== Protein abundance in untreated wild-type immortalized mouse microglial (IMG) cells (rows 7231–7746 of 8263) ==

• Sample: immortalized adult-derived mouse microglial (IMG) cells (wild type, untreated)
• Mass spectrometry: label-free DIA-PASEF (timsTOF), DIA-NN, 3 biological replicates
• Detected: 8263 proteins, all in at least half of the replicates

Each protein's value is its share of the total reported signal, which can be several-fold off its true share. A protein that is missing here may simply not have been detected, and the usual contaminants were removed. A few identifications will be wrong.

Rgs3 [Q9DC04]: 7 ppm; Cenpt [Q3TJM4]: 7 ppm; Eny2 [Q9JIX0]: 7 ppm; Tada3 [Q8R0L9]: 7 ppm; Mcfd2 [Q8K5B2]: 7 ppm; Ppip5k1 [A2ARP1]: 7 ppm; Ift52 [Q62559]: 7 ppm, detected in 2 of 3; Zfand3 [Q497H0]: 7 ppm; Zfp81 [B8JJZ7]: 7 ppm; Wee1 [P47810]: 6.9 ppm; Donson [Q9QXP4]: 6.9 ppm; Csnk1g1 [Q8BTH8]: 6.9 ppm; Slc6a8 [Q8VBW1]: 6.9 ppm.
Slc6a9 [P28571]: 6.9 ppm; Cfap410 [Q8C6G1]: 6.9 ppm; Cep41 [Q99NF3]: 6.9 ppm; Cep97 [Q9CZ62]: 6.9 ppm; Exo1 [Q9QZ11]: 6.9 ppm; Ap1s2 [Q9DB50]: 6.9 ppm; Clstn1 [Q9EPL2]: 6.9 ppm; Noct [O35710]: 6.9 ppm; Ptgs2 [Q05769]: 6.8 ppm; Vps54 [Q5SPW0]: 6.8 ppm; Ramac [Q9CQY2]: 6.8 ppm; Odf2 [A3KGV1]: 6.8 ppm; Eif4e3 [Q9DBB5]: 6.8 ppm.
Q922M7 (Ashwin): 6.8 ppm; Mlxip [Q2VPU4]: 6.8 ppm; B4gat1 [Q8BWP8]: 6.8 ppm; Tmem237 [Q3V0J1]: 6.8 ppm; Rasal2 [D3YUS5]: 6.8 ppm; Btbd10 [Q80X66]: 6.8 ppm; Khk [P97328]: 6.8 ppm; Grcc10 [O35127]: 6.8 ppm; Phf11 [A6H5X4]: 6.8 ppm; Ganc [Q8BVW0]: 6.8 ppm; AW209491 [A0A1Y7VLG8]: 6.8 ppm; Cbr2 [P08074]: 6.8 ppm; Fkrp [Q8CG64]: 6.8 ppm.
Trim59 [Q922Y2]: 6.8 ppm; Wdr35 [Q8BND3]: 6.7 ppm; Atg16l2 [Q6KAU8]: 6.7 ppm; Mmachc [Q9CZD0]: 6.7 ppm; Snx11 [Q91WL6]: 6.7 ppm; Dhcr24 [Q8VCH6]: 6.7 ppm; Trim16 [Q99PP9]: 6.7 ppm; Fchsd2 [Q3USJ8]: 6.7 ppm; Nol4l [Q6DIB4]: 6.7 ppm; Nsmce3 [Q9CPR8]: 6.7 ppm; Sass6 [Q80UK7]: 6.7 ppm; Tbxas1 [P36423]: 6.7 ppm; Tube1 [Q9D6T1]: 6.7 ppm.
Cpeb2 [Q812E0]: 6.7 ppm; A630089N07Rik [A0A338P6Q3]: 6.7 ppm; Hal [P35492]: 6.7 ppm; Aif1 [O70200]: 6.7 ppm; Snrnp48 [Q9D361]: 6.6 ppm; Bbip1 [J3QMK2]: 6.6 ppm; Scnm1 [Q8K136]: 6.6 ppm; Cry2 [Q9R194]: 6.6 ppm; Extl3 [Q9WVL6]: 6.6 ppm; Tbc1d16 [A2ABG4]: 6.6 ppm; Macir [Q8VEB3]: 6.6 ppm; Actmap [J3QPC3]: 6.6 ppm; Zbtb14 [Q08376]: 6.6 ppm.
Slc66a2 [Q80XM9]: 6.6 ppm; Oas2 [E9Q9A9]: 6.6 ppm; Arsk [Q9D2L1]: 6.6 ppm; Selenos [Q9BCZ4]: 6.6 ppm; Polr3gl [Q8R0C0]: 6.6 ppm; Mfsd12 [Q3U481]: 6.6 ppm; Ess2 [O70279]: 6.6 ppm; Zfp646 [Q6NV66]: 6.6 ppm; B4galt5 [Q9JMK0]: 6.6 ppm; Col6a1 [Q04857]: 6.6 ppm; Wfs1 [P56695]: 6.6 ppm; Plekhm3 [Q8BM47]: 6.5 ppm; Gbp3 [Q61107]: 6.5 ppm.
Slf1 [Q8R3P9]: 6.5 ppm; Abhd4 [Q8VD66]: 6.5 ppm; Phc3 [Q8CHP6]: 6.5 ppm; Rtkn2 [Q14B46]: 6.5 ppm, detected in 2 of 3; Pogk [Q80TC5]: 6.5 ppm; Mcoln1 [Q99J21]: 6.5 ppm; Plekha3 [Q9ERS4]: 6.5 ppm; 1700017B05Rik [A0A1L1SUR6]: 6.5 ppm; Dcun1d2 [Q8BZJ7]: 6.5 ppm; Epb41l1 [Q9Z2H5]: 6.5 ppm; Znhit2 [Q9QY66]: 6.5 ppm; Laptm5 [Q61168]: 6.5 ppm; Siah1b [Q06985]: 6.4 ppm.
Fam8a1 [Q3URQ4]: 6.4 ppm; Spice1 [Q8C804]: 6.4 ppm; Plxna2 [P70207]: 6.4 ppm; Slc25a37 [Q920G8]: 6.4 ppm, detected in 2 of 3; Stk16 [O88697]: 6.4 ppm; Casd1 [Q7TN73]: 6.4 ppm; Entpd5 [Q9WUZ9]: 6.4 ppm; Dnmbp [Q6TXD4]: 6.4 ppm; Tent4a [Q6PB75]: 6.4 ppm; Cers4 [Q9D6J1]: 6.4 ppm; Znf146 [Q8BQN6]: 6.4 ppm; Mcm9 [Q2KHI9]: 6.4 ppm; Rcan1 [Q9JHG6]: 6.4 ppm.
Nin [Q61043]: 6.4 ppm; Lilrb4b [Q61450]: 6.4 ppm; Bcl6 [P41183]: 6.4 ppm; Spidr [Q8BGX7]: 6.4 ppm; Mbtps1 [Q9WTZ2]: 6.3 ppm; Ccdc174 [Q3U155]: 6.3 ppm; Fndc3c1 [Q6DFV6]: 6.3 ppm; Inpp5a [Q7TNC9]: 6.3 ppm; Slc8b1 [Q925Q3]: 6.3 ppm; Tmem39b [Q810L4]: 6.3 ppm; Nrbf2 [Q8VCQ3]: 6.3 ppm; Smdt1 [Q9DB10]: 6.3 ppm; Rnf170 [Q8CBG9]: 6.3 ppm.
Csnk1g2 [Q8BVP5]: 6.3 ppm; Leng1 [Q9DB98]: 6.3 ppm; Mib2 [Q8R516]: 6.3 ppm; Gatad1 [Q920S3]: 6.3 ppm; Tpst1 [O70281]: 6.3 ppm; Zfp160 [E9Q459]: 6.3 ppm; Med7 [Q9CZB6]: 6.3 ppm; Wdr54 [Q9R0D8]: 6.3 ppm; Aldoart2 [A6ZI47]: 6.3 ppm; Gdpd5 [Q640M6]: 6.3 ppm; Rad51b [O35719]: 6.3 ppm; Pyroxd2 [Q3U4I7]: 6.3 ppm; Cfap298 [Q8BL95]: 6.3 ppm.
Nipa1 [Q8BHK1]: 6.2 ppm; Fbxo28 [Q8BIG4]: 6.2 ppm; Cpne8 [Q9DC53]: 6.2 ppm; Slfn3 [A0A1L1STQ7]: 6.2 ppm; Resf1 [Q5DTW7]: 6.2 ppm; Talpid3 [E9PV87]: 6.2 ppm; Arv1 [Q9D0U9]: 6.2 ppm; Ccdc117 [Q6PB51]: 6.2 ppm; Zc3h12a [Q5D1E7]: 6.2 ppm; Med26 [Q7TN02]: 6.2 ppm; Pwwp2b [E9Q9M8]: 6.2 ppm; Fancl [Q9CR14]: 6.2 ppm; Galnt12 [Q8BGT9]: 6.2 ppm.
Pstk [Q8BP74]: 6.2 ppm; Sdc4 [O35988]: 6.2 ppm; Kmt2c [Q8BRH4]: 6.1 ppm; Zdhhc12 [Q8VC90]: 6.1 ppm; Pex26 [Q8BGI5]: 6.1 ppm; Amz2 [Q400C8]: 6.1 ppm; Ofd1 [Q80Z25]: 6.1 ppm; Ric8b [Q80XE1]: 6.1 ppm; Cenpo [Q8K015]: 6.1 ppm; Ggcx [Q9QYC7]: 6.1 ppm; Lrrc42 [Q8R2U7]: 6.1 ppm; Alg14 [Q9D081]: 6.1 ppm; Sbno2 [Q7TNB8]: 6.1 ppm.
Rcsd1 [Q3UZA1]: 6.1 ppm; Dennd11 [Q3UHG7]: 6.1 ppm; Samd9l [Q69Z37]: 6.1 ppm; Tmem50a [Q9CXL1]: 6.1 ppm; Tmem176a [Q9DCS1]: 6.1 ppm; Tmem260 [Q8BMD6]: 6.1 ppm; Borcs6 [Q9D6W8]: 6.1 ppm; Fosl2 [P47930]: 6.1 ppm; Pomt2 [Q8BGQ4]: 6.1 ppm; Katnal1 [Q8K0T4]: 6.1 ppm; Krt19 [P19001]: 6.1 ppm, detected in 2 of 3; Gpatch2l [Q6PE65]: 6.1 ppm; Dclre1c [Q8K4J0]: 6.1 ppm.
Zkscan1 [Q8BGS3]: 6.1 ppm; Cbx8 [Q9QXV1]: 6.1 ppm; Znf652 [Q5DU09]: 6.1 ppm; Arhgap24 [Q8C4V1]: 6.1 ppm; Gpbp1l1 [Q6NZP2]: 6 ppm; Pfkfb1 [P70266]: 6 ppm; Rusc1 [Q8BG26]: 6 ppm; Fcrl1 [Q8R4Y0]: 6 ppm; Chchd7 [Q8K2Q5]: 6 ppm; Plaur [P35456]: 6 ppm; Rbis [Q0VG62]: 6 ppm; Stx16 [Q8BVI5]: 6 ppm; Mospd1 [Q8VEL0]: 6 ppm.
Ddx19b [Q8R3C7]: 6 ppm; Cd1d1 [P11609]: 6 ppm; Dennd2c [Q6P9P8]: 6 ppm; Chac2 [Q9CQG1]: 6 ppm; Optn [Q8K3K8]: 6 ppm; Vav2 [Q60992]: 6 ppm; Kbtbd7 [G5E8C2]: 6 ppm; Pyhin1 [Q8BV49]: 6 ppm; Cenpu [Q8C4M7]: 6 ppm; Bsn [O88737]: 6 ppm; Il3ra [P26952]: 6 ppm; Lrrc8c [Q8R502]: 6 ppm; Bad [Q61337]: 5.9 ppm.
Relb [Q04863]: 5.9 ppm; Dot1l [Q6XZL8]: 5.9 ppm; Mgat4b [Q812F8]: 5.9 ppm; Irf4 [Q64287]: 5.9 ppm; Ginm1 [Q91WR6]: 5.9 ppm; Proser1 [Q5PRE5]: 5.9 ppm; Dguok [Q9QX60]: 5.9 ppm; Zmym5 [Q3U2E2]: 5.9 ppm; Mdm2 [P23804]: 5.9 ppm; Tob1 [Q61471]: 5.9 ppm; Itgb1bp1 [O35671]: 5.9 ppm; Chchd1 [Q9CQA6]: 5.9 ppm; Tfpt [Q3U1J1]: 5.9 ppm.
Zbtb7b [Q64321]: 5.9 ppm; Ccdc127 [Q3TC33]: 5.9 ppm; Zdhhc16 [Q9ESG8]: 5.8 ppm; Inip [Q3TXT3]: 5.8 ppm; Slc8a1 [P70414]: 5.8 ppm; Znf513 [Q6PD29]: 5.8 ppm; Crtc2 [Q3U182]: 5.8 ppm; Ralgps2 [Q9ERD6]: 5.8 ppm; Mettl25 [Q6NXH8]: 5.8 ppm; Ext1 [P97464]: 5.8 ppm; Gpsm1 [Q6IR34]: 5.8 ppm; Lnx2 [Q91XL2]: 5.8 ppm; Pbx3 [O35317]: 5.8 ppm.
Mier2 [Q3U3N0]: 5.8 ppm; E2f8 [Q58FA4]: 5.8 ppm; Gpt [Q8QZR5]: 5.8 ppm; Phf20 [Q8BLG0]: 5.8 ppm; Atp2a3 [Q64518]: 5.8 ppm; Ikzf5 [Q8BU00]: 5.8 ppm; Cda [P56389]: 5.8 ppm; Ninj1 [O70131]: 5.8 ppm; Wsb1 [O54927]: 5.8 ppm; Cep164 [Q5DU05]: 5.8 ppm; Khnyn [Q80U38]: 5.8 ppm; Epsti1 [Q8VDI1]: 5.8 ppm; Kbtbd8 [Q3UQV5]: 5.8 ppm.
Abhd1 [Q9QZC8]: 5.8 ppm; Irf9 [Q61179]: 5.8 ppm, detected in 2 of 3; Pcgf1 [Q8R023]: 5.8 ppm; Spsb2 [O88838]: 5.7 ppm; Lrrc45 [Q8CIM1]: 5.7 ppm; Ercc6l2 [Q9JIM3]: 5.7 ppm; Znf48 [Q3US17]: 5.7 ppm; Alpk1 [Q9CXB8]: 5.7 ppm; Sft2d3 [Q9CSV6]: 5.7 ppm; Cntrl [A2AL36]: 5.7 ppm; Gid8 [Q9D7M1]: 5.7 ppm; Slc39a14 [Q75N73]: 5.7 ppm; Gpr65 [Q61038]: 5.7 ppm.
Rest [Q8VIG1]: 5.7 ppm; Rnf34 [Q99KR6]: 5.7 ppm; Alpl [P09242]: 5.7 ppm; Kctd20 [Q8CDD8]: 5.7 ppm; Ercc8 [Q8CFD5]: 5.7 ppm; Mef2d [Q63943]: 5.7 ppm; Zc2hc1a [Q8BJH1]: 5.7 ppm; Hdhd3 [Q9CYW4]: 5.7 ppm; Lmo4 [P61969]: 5.7 ppm; Ubxn2b [Q0KL01]: 5.7 ppm; Sppl3 [Q9CUS9]: 5.6 ppm; Mon1a [Q6PDG8]: 5.6 ppm; Glb1l [Q8VC60]: 5.6 ppm.
Pirb [P97484]: 5.6 ppm; Q80X32 (UPF0461 protein C5orf24 homolog): 5.6 ppm; Palb2 [Q3U0P1]: 5.6 ppm; Q8C3W1 (Uncharacterized protein C1orf198 homolog): 5.6 ppm; Yaf2 [Q99LW6]: 5.6 ppm; Zfp41 [Q02526]: 5.6 ppm; Apc [Q61315]: 5.6 ppm; Snx13 [Q6PHS6]: 5.6 ppm; Znf335 [A2A5K6]: 5.6 ppm; Cep128 [Q8BI22]: 5.6 ppm; St8sia4 [Q64692]: 5.6 ppm; Atg10 [Q8R1P4]: 5.6 ppm; Bmpr1a [P36895]: 5.6 ppm.
Bcor [Q8CGN4]: 5.6 ppm; Lonrf3 [Q9D4H7]: 5.6 ppm; Pcmtd1 [P59913]: 5.6 ppm; Prkca [P20444]: 5.6 ppm; Ndufb1 [P0DN34]: 5.5 ppm; Trappc14 [Q3UTZ3]: 5.5 ppm; Zfp748 [Q7TPL6]: 5.5 ppm, detected in 2 of 3; Zfp955b [L7N232]: 5.5 ppm; Gmcl1 [Q920G9]: 5.5 ppm; Pja2 [Q80U04]: 5.5 ppm; Tmem63b [Q3TWI9]: 5.5 ppm; Yipf1 [Q91VU1]: 5.5 ppm; Mtnap1 [Q6PIX9]: 5.5 ppm.
Pstpip2 [Q99M15]: 5.5 ppm; Phyhd1 [Q9DB26]: 5.5 ppm; Rasgef1a [A6H650]: 5.5 ppm, detected in 2 of 3; Tstd3 [Q9D0B5]: 5.5 ppm; Rab43 [Q8CG50]: 5.5 ppm; Ddb2 [Q99J79]: 5.5 ppm; Iap [P03975]: 5.5 ppm; Kmt5a [Q2YDW7]: 5.5 ppm; Rpgr [Q9R0X5]: 5.5 ppm; Senp5 [Q6NXL6]: 5.5 ppm; Paqr3 [Q6TCG8]: 5.5 ppm; Coq10a [A0A1W2P7G5]: 5.4 ppm; Eeig1 [Q78T81]: 5.4 ppm.
Nmnat1 [Q9EPA7]: 5.4 ppm; Kctd3 [Q8BFX3]: 5.4 ppm; Chml [Q9QZD5]: 5.4 ppm; Zfp84 [Q9D654]: 5.4 ppm; Setdb2 [Q8C267]: 5.4 ppm; Cdca5 [Q9CPY3]: 5.4 ppm; Trerf1 [Q8BXJ2]: 5.4 ppm; Clcn4 [Q61418]: 5.4 ppm; Arid5b [Q8BM75]: 5.4 ppm; Ephb4 [P54761]: 5.4 ppm; Itpkc [Q7TS72]: 5.4 ppm; Ptp4a3 [Q9D658]: 5.4 ppm; Hlcs [Q920N2]: 5.3 ppm.
Jade1 [Q6ZPI0]: 5.3 ppm; Tram2 [Q924Z5]: 5.3 ppm; Nrif1 [Q923B3]: 5.3 ppm; Tmem219 [Q9D123]: 5.3 ppm; Mbp [P04370]: 5.3 ppm; Pld1 [Q9Z280]: 5.3 ppm; Ankrd13c [Q3UX43]: 5.3 ppm; Clcn6 [O35454]: 5.3 ppm; Clock [O08785]: 5.3 ppm; Fbxl14 [Q8BID8]: 5.3 ppm; Rmnd5b [Q91YQ7]: 5.3 ppm; Miga1 [Q4QQM5]: 5.3 ppm; Apba3 [O88888]: 5.3 ppm.
Pdik1l [Q8QZR7]: 5.3 ppm; Rpain [Q9CWY9]: 5.3 ppm; Gca [Q8VC88]: 5.3 ppm; Rad51c [Q924H5]: 5.3 ppm; Rrm2b [Q6PEE3]: 5.2 ppm; Znf516 [Q7TSH3]: 5.2 ppm; Lrrc75a [Q7TSF4]: 5.2 ppm; Atxn7l2 [B7ZCC4]: 5.2 ppm; Dcp1b [Q3U564]: 5.2 ppm; Rnf26 [Q8BUH7]: 5.2 ppm; Znf518a [B2RRF6]: 5.2 ppm; Rgs1 [Q9JL25]: 5.2 ppm; Tal1 [P22091]: 5.2 ppm.
Pkmyt1 [Q9ESG9]: 5.2 ppm; Cep152 [A2AUM9]: 5.2 ppm; Atxn1 [P54254]: 5.2 ppm; Rasal3 [Q8C2K5]: 5.2 ppm; Slc16a6 [B1AT66]: 5.2 ppm; Dnmt3b [O88509]: 5.2 ppm; Mis18a [Q9CZJ6]: 5.1 ppm; Phlpp2 [Q8BXA7]: 5.1 ppm; Cd40 [P27512]: 5.1 ppm; Tacc2 [Q9JJG0]: 5.1 ppm; Faap24 [Q8BHL6]: 5.1 ppm; Cenpn [Q9CZW2]: 5.1 ppm; Csta2 [Q9D8D6]: 5.1 ppm.
Q5EBG8 (Uncharacterized protein C1orf50 homolog): 5.1 ppm; Dcaf15 [Q6PFH3]: 5.1 ppm; Rnf168 [Q80XJ2]: 5.1 ppm; Rnf4 [Q9QZS2]: 5.1 ppm; Nudt8 [Q9CR24]: 5.1 ppm; Hyal2 [O35632]: 5.1 ppm; Zfp688 [E9Q5M9]: 5.1 ppm; Ticam2 [Q8BJQ4]: 5.1 ppm; B3gat3 [P58158]: 5.1 ppm; Plod2 [Q9R0B9]: 5.1 ppm; Tnfaip1 [O70479]: 5.1 ppm; Ccdc14 [Q8K2J4]: 5.1 ppm; Cdadc1 [Q8BMD5]: 5.1 ppm.
Mmp12 [P34960]: 5.1 ppm, detected in 2 of 3; Serpinb9b [Q9DAV6]: 5.1 ppm; Znf319 [Q9ERR8]: 5.1 ppm; Cox18 [Q8VC74]: 5.1 ppm; Slc25a43 [A2A3V2]: 5.1 ppm; Scaper [B2RXS3]: 5.1 ppm; Slc25a38 [Q91XD8]: 5 ppm; Pttg1 [Q9CQJ7]: 5 ppm; Ulk1 [O70405]: 5 ppm; Als2 [Q920R0]: 5 ppm; Cdc42ep3 [Q9CQC5]: 5 ppm; Dcaf17 [Q3TUL7]: 5 ppm; Gpr84 [Q8CIM5]: 5 ppm, detected in 2 of 3.
Rcan3 [Q9JKK0]: 5 ppm; Hipk1 [O88904]: 5 ppm; Sema4a [Q62178]: 5 ppm; Plekhg3 [Q4VAC9]: 5 ppm; Brpf3 [B2KF05]: 5 ppm; Ss18 [Q62280]: 5 ppm, detected in 2 of 3; Ldhb [P16125]: 5 ppm, detected in 2 of 3; Mnd1 [Q8K396]: 5 ppm; Zfp266 [E9Q2S7]: 5 ppm; Rffl [Q6ZQM0]: 5 ppm; Sav1 [Q8VEB2]: 5 ppm; Fmo5 [P97872]: 5 ppm; Crcp [O35427]: 5 ppm.
Brwd1 [Q921C3]: 5 ppm; Galnt3 [P70419]: 5 ppm; Ifi211 [P0DOV1]: 4.9 ppm; Mrfap1 [Q9CQL7]: 4.9 ppm; Fbxl8 [Q8CIG9]: 4.9 ppm; Ttc14 [Q9CSP9]: 4.9 ppm; Angptl2 [Q9R045]: 4.9 ppm; Atp23 [G3UW46]: 4.9 ppm; Siglec12 [Q91Y57]: 4.9 ppm; Syt11 [Q9R0N3]: 4.9 ppm; Ifit3 [Q64345]: 4.9 ppm; Unkl [Q5FWH2]: 4.9 ppm; Hinfp [Q8K1K9]: 4.9 ppm.
Ndst2 [P52850]: 4.9 ppm; Zfp36 [P22893]: 4.9 ppm; Mettl23 [A2AA28]: 4.9 ppm; B4galt3 [Q91YY2]: 4.9 ppm; Tesk1 [O70146]: 4.9 ppm; Sike1 [Q9CPR7]: 4.9 ppm; B3galnt2 [Q8BG28]: 4.8 ppm; Lrp8 [Q924X6]: 4.8 ppm; Mnt [O08789]: 4.8 ppm; Zfp948 [Q6DFU8]: 4.8 ppm; Ptov1 [Q91VU8]: 4.8 ppm; Yod1 [Q8CB27]: 4.8 ppm; Src [P05480]: 4.8 ppm.
Tcam1 [Q99NB3]: 4.8 ppm; Tnfsf9 [P41274]: 4.8 ppm; Zmynd19 [Q9CQG3]: 4.8 ppm; Sirpb1c [D3YXM0]: 4.8 ppm, detected in 2 of 3; Cenpp [Q9CZ92]: 4.8 ppm; Eurl [Q9D7G4]: 4.8 ppm, detected in 2 of 3; Polr2d [Q9D7M8]: 4.8 ppm; Plekhb2 [Q9QZC7]: 4.8 ppm; Mertk [Q60805]: 4.8 ppm; Ahi1 [Q8K3E5]: 4.8 ppm; Ece1 [Q4PZA2]: 4.8 ppm; Trmt2b [Q8BQJ6]: 4.7 ppm; Cenps [Q9D084]: 4.7 ppm.
Cep57 [Q8CEE0]: 4.7 ppm; Hs6st1 [Q9QYK5]: 4.7 ppm; Hipk2 [Q9QZR5]: 4.7 ppm; Elf4 [Q9Z2U4]: 4.7 ppm; Sh3bp5 [Q9Z131]: 4.7 ppm; Cep162 [Q6ZQ06]: 4.7 ppm; Osgepl1 [Q6PEB4]: 4.7 ppm; Znf629 [Q6A085]: 4.7 ppm; Trim8 [Q99PJ2]: 4.7 ppm; Mis12 [Q9CY25]: 4.7 ppm; Rnf113a1 [Q8R3P8]: 4.7 ppm; Chd9 [Q8BYH8]: 4.7 ppm; Eme1 [Q8BJW7]: 4.7 ppm.
Rab3ip [Q68EF0]: 4.7 ppm; Alg12 [Q8VDB2]: 4.7 ppm; Nsun3 [Q8CCT7]: 4.7 ppm; Mplkip [Q9D011]: 4.7 ppm; Zfand2a [Q9JII7]: 4.6 ppm; Csf2rb [P26955]: 4.6 ppm; Txnl4b [Q8BUH1]: 4.6 ppm, detected in 2 of 3; Fggy [A2AJL3]: 4.6 ppm; Setd1b [Q8CFT2]: 4.6 ppm; Cdc7 [Q9Z0H0]: 4.6 ppm; Zcchc14 [Q8VIG0]: 4.6 ppm; Bpgm [P15327]: 4.6 ppm; Mfsd6 [Q8CBH5]: 4.6 ppm.
Rcor3 [Q6PGA0]: 4.6 ppm; Ctdsp2 [Q8BX07]: 4.6 ppm; Mast2 [Q60592]: 4.6 ppm; Rad51d [O55230]: 4.6 ppm; Tbc1d7 [Q9D0K0]: 4.6 ppm; Zswim1 [Q9CWV7]: 4.6 ppm; Phf21a [Q6ZPK0]: 4.6 ppm; Cdkn2d [Q60773]: 4.6 ppm, detected in 2 of 3; Ppp1r15b [Q8BFW3]: 4.6 ppm; Mrpl20 [Q9CQL4]: 4.6 ppm; Tmem156 [A0A1D5RLR8]: 4.6 ppm, detected in 2 of 3; Pmf1 [Q9CPV5]: 4.5 ppm; Josd1 [Q9DBJ6]: 4.5 ppm.
Krcc1 [Q99JT5]: 4.5 ppm; Dmac2l [Q9CRA7]: 4.5 ppm; Aldh5a1 [Q8BWF0]: 4.5 ppm; Pilra [Q2YFS3]: 4.5 ppm; Zbtb17 [Q60821]: 4.5 ppm; Ctdspl [P58465]: 4.5 ppm; Naip6 [Q9JIB6]: 4.5 ppm, detected in 2 of 3; Ipp [P28575]: 4.5 ppm; Bnip3 [O55003]: 4.5 ppm; Shroom2 [A2ALU4]: 4.5 ppm, detected in 2 of 3; Ski [Q60698]: 4.4 ppm; Reps2 [Q80XA6]: 4.4 ppm; Net1 [Q9Z206]: 4.4 ppm.
Nudt18 [Q3U2V3]: 4.4 ppm, detected in 2 of 3; Lpin2 [Q99PI5]: 4.4 ppm; Rnf169 [E9Q7F2]: 4.4 ppm; Pld2 [P97813]: 4.4 ppm; Muc2 [Q80Z19]: 4.4 ppm, detected in 2 of 3; Rnf11 [Q9QYK7]: 4.4 ppm, detected in 2 of 3; Sprtn [G3X912]: 4.4 ppm; Csgalnact2 [Q8C1F4]: 4.4 ppm; Cdc6 [O89033]: 4.4 ppm; Nadsyn1 [Q711T7]: 4.4 ppm; Sos2 [Q02384]: 4.4 ppm; Mex3c [Q05A36]: 4.4 ppm; Prr12 [E9PYL2]: 4.4 ppm.
Mcrip1 [Q3UGS4]: 4.4 ppm; Ubox5 [Q925F4]: 4.4 ppm; Midn [Q3TPJ7]: 4.4 ppm; 2610044O15Rik8 [A0A087WRJ1]: 4.4 ppm; Rxylt1 [Q8VDX6]: 4.3 ppm; Zbtb9 [Q8CDC7]: 4.3 ppm, detected in 2 of 3; Pdcd7 [Q9WTY1]: 4.3 ppm; Zmat5 [Q9CQR5]: 4.3 ppm; Fads6 [Q80UG1]: 4.3 ppm; Cnst [Q8CBC4]: 4.3 ppm; Edil3 [O35474]: 4.3 ppm; Abhd15 [Q5F2F2]: 4.3 ppm; Polq [Q8CGS6]: 4.3 ppm.
Tro [E9Q1Q4]: 4.3 ppm, detected in 2 of 3; Akt3 [Q9WUA6]: 4.3 ppm; Suox [Q8R086]: 4.3 ppm; Kmt5b [Q3U8K7]: 4.3 ppm; Ippk [Q6P1C1]: 4.3 ppm; St3gal4 [Q91Y74]: 4.3 ppm; F13a1 [Q8BH61]: 4.3 ppm; PcgF3 [Q8BTQ0]: 4.3 ppm; Foxj2 [Q9ES18]: 4.3 ppm.